**TFRC (Transferrin receptor protein 1) in Macaca fascicularis**

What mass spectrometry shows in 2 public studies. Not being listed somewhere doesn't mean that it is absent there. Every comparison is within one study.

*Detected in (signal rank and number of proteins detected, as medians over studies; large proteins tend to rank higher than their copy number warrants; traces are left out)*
- liver [rank 2100 of 4300 (1 study)]
- cerebral cortex [rank 3600 of 5300 (1 study)]
- spinal cord [rank 3600 of 5200 (1 study)]